== Human plasma lipids 4 hours after a borage oil meal compared with a control fat meal ==

This crossover feeding study gave healthy adults a test meal made with borage oil, which is high in gamma-linolenic acid (GLA, 18:3n6), or the same meal made with a control oil blend of corn, safflower, sunflower and olive oils. Plasma collected 4 hours after each meal is compared here. Lipids were measured by reversed-phase LC and QTOF mass spectrometry in positive ion mode.

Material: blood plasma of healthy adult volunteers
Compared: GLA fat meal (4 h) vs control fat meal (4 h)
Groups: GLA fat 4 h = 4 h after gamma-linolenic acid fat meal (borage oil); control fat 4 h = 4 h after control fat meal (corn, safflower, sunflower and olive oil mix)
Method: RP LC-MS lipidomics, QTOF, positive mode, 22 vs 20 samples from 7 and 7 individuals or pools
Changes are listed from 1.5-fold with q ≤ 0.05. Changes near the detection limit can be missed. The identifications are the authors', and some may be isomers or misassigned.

Of 269 compounds compared, 24 were higher and none lower in “GLA fat 4 h” than in “control fat 4 h”.

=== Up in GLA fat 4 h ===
name,factor,q
TG 54:9,980-fold,6e-08
TG 48:6,170-fold,1e-07
TG 60:6,45-fold,7e-07
TG 60:5,43-fold,0.0002
TG 56:10,40-fold,6e-06
TG 58:4,35-fold,9e-06
TG 54:8,28-fold,0.0001
TG 58:5,22-fold,4e-06
TG 60:4,20-fold,0.0002
TG 62:4,19-fold,0.003
DG 36:5,14-fold,4e-05
DG 36:6,10-fold,0.03
TG 64:3,6.1-fold,0.003
TG 46:5,5.8-fold,0.03
TG 54:7,5.4-fold,0.002
TG 48:5,5.1-fold,0.006
LPC 18:3,4.5-fold,0.001
TG 56:9,4-fold,0.003
TG 52:6,3.9-fold,0.008
DG 34:3,3.4-fold,0.01
TG 50:5,3.3-fold,0.04
TG 52:5,2.7-fold,0.04
TG 58:6,2.5-fold,0.02
PC 34:3,1.6-fold,0.01

Nearly every difference is a polyunsaturated triglyceride or diglyceride, such as TG 54:9 and DG 36:6, which fit three and two 18:3 chains. LPC 18:3 and PC 34:3 fit a single 18:3 chain. This points to GLA being carried into several lipid classes within a few hours of the meal. The 20 to 22 replicates per group are repeat test days from 7 individuals.